Neutral lipids, phospholipids and sphingolipids in wild-type mouse brain tissue (positive mode)

Saline-perfused cortex and hippocampus from wild-type mice aged 4.5 or 15 months were analysed with a targeted reversed-phase LC-MS/MS lipid panel in positive ion mode. The mice served as controls for knockouts of ATP13A2, an endolysosomal polyamine transporter linked to Parkinson's disease.

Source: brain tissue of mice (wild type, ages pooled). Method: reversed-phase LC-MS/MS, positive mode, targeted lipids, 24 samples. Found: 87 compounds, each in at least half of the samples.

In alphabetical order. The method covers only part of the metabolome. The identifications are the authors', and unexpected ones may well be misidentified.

compound	found_in
4beta-Hydroxycholesterol	18/24
7-Ketocholesterol	20/24
CE 16:1	14/24
CE 18:1	23/24
CE 18:2	16/24
CE 20:4	21/24
CE 20:5	14/24
CE 22:6	20/24
Cer 18:1;O2/16:0	24/24
Cer 18:1;O2/18:0	24/24
Cer 18:1;O2/24:0	24/24
Cer 18:1;O2/24:1	24/24
Cholesterol	24/24
Coenzyme Q10	17/24
DG 16:0_18:1	24/24
DG 16:0_20:4	24/24
DG 18:0_18:1	24/24
DG 18:0_20:4	24/24
DG 18:0_22:6	14/24
DG 18:1_18:1	24/24
DG 18:1_20:4	24/24
Gb3 18:1;O2/16:0	13/24
HexCer 18:1;O2/16:0	24/24
HexCer 18:1;O2/18:0	24/24
HexCer 18:1;O2/22:0	24/24
HexCer 18:1;O2/24:0	24/24
HexCer 18:1;O2/24:1	24/24
LacCer 18:1;O2/16:0	24/24
LacCer 18:1;O2/24:1	24/24
LPC 16:0	24/24
LPC 16:1	24/24
LPC 18:0	24/24
LPC 18:1	24/24
LPC 20:4	24/24
LPC 22:6	24/24
LPC 24:0	24/24
LPC 24:1	24/24
LPC 26:0	14/24
LPC 26:1	21/24
LPC O-16:0	23/24
MG 16:0	24/24
MG 18:0	24/24
MG 18:1	24/24
MG 20:4	24/24
N-Oleoylethanolamine	24/24
Palmitoylethanolamide	16/24
PC 16:0/9:0;CHO	22/24
PC 34:1	24/24
PC 36:1	24/24
PC 36:2	24/24
PC 36:4	24/24
PC 38:4	24/24
PC 38:6	24/24
PC 40:5	24/24
PC 40:6	24/24
PC O-16:0/2:0	24/24
PC O-18:0/2:0	24/24
PE 34:1	24/24
PE 36:1	24/24
PE 36:2	24/24
PE 36:4	24/24
PE 38:4	24/24
PE 38:5	24/24
PE 38:6	24/24
PE 40:4	24/24
PE 40:6	24/24
PE 40:7	24/24
S1P	24/24
SM 18:1;O2/16:0	24/24
SM 18:1;O2/18:0	24/24
SM 18:1;O2/24:0	24/24
SM 18:1;O2/24:1	24/24
Sphinganine	14/24
Sphinganine 1-phosphate	24/24
Sphingosine	24/24
TG 18:0_36:2	14/24
TG 18:1_34:2	18/24
TG 18:1_34:3	15/24
TG 20:4_32:1	15/24
TG 20:4_34:2	16/24
TG 20:4_34:3	14/24
TG 20:4_36:0	14/24
TG 20:4_36:2	15/24
TG 20:4_36:3	20/24
TG 22:6_36:2	15/24
TG 22:6_38:1	14/24
TG 22:6_38:2	14/24

Phosphatidylcholines and phosphatidylethanolamines rich in docosahexaenoic (22:6) and arachidonic (20:4) acid are typical of neural membranes. The sphingolipids include ceramides, sphingomyelins, hexosylceramides and lactosylceramides, alongside cholesterol and the oxysterols 7-ketocholesterol and 4beta-hydroxycholesterol.